**PPIG – Peptidylprolyl isomerase G, Sus scrofa**

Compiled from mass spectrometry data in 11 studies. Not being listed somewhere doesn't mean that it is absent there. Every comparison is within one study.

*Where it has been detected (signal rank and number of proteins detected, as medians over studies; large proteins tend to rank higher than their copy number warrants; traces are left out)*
- granulosa cells: #1400 of 4300 (1 study)
- pancreas: #1900 of 6500 (2 studies, 1600 to 2100)
- endometrium: #1900 of 5100 (1 study)
- pancreatic ductal organoids: #2700 of 8300 (1 study)
- cecum: #1800 of 3500 (1 study)
- lung: #2200 of 4600 (1 study)
- pituitary gland: #2900 of 6400 (1 study)
- duodenum: #2300 of 3500 (1 study)
- liver: #3100 of 5600 (1 study)
- anterior pituitary cells: #3300 of 6400 (1 study)

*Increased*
- skeletal muscle (tibialis cranialis) of 3.5-month-old pigs | Duchenne muscular dystrophy model (DMD exon 52 deletion) vs wild type | 1.8-fold (n=3)